**Myelin protein P0 (MPZ), Sus scrofa**

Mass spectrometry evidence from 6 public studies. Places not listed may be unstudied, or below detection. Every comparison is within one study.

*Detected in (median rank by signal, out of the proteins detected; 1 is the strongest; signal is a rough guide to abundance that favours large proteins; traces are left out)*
  fermented sausage (Sus scrofa with Lactococcus lactis)  rank 430 of 1900 (1 study)
  breast  rank 610 of 2200 (1 study)
  vocal fold  rank 600 of 1600 (1 study)
  skeletal muscle  rank 1000 of 3000 (1 study)
  pancreas  rank 4800 of 6900 (1 study)

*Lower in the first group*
  longissimus dorsi muscle of small-body Lijiang pigs | 6 months vs 0 months old, small-body Lijiang pigs | 2.8× (n=3)